## SWI/SNF-related matrix-associated actin-dependent regulator of chromatin subfamily E member 1 (smarce1), Danio rerio

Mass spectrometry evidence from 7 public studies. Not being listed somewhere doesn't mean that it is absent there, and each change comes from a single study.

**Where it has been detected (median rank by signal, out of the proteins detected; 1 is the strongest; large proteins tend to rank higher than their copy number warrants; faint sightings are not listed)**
larva — rank 900 of 1300 (1 study)
endothelial cells — rank 1200 of 2000 (1 study)
embryo — rank 2600 of 5700 (2 studies, 2400 to 2900)
PAC2 cells — rank 3000 of 6400 (1 study)
atrium — rank 2800 of 5300 (1 study)
ventricle — rank 2800 of 5000 (1 study)
larval trunk — rank 3500 of 5700 (1 study)